MSMEG_1999 Uncharacterized protein in Mycolicibacterium smegmatis

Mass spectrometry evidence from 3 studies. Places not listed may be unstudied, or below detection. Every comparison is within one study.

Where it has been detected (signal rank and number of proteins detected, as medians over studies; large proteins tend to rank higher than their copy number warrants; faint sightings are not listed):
- cultured cells | rank 1600 of 3600 (3 studies, 360 to 2100)

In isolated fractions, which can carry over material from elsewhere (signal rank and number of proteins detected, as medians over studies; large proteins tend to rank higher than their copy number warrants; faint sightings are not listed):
- cultured cells, ribosomes | rank 240 of 3100 (1 study)

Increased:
- zinc-limited vs zinc-replete medium — Mycolicibacterium smegmatis mc2155 wild-type cultures — quantified only in WT zinc-limited (n=3)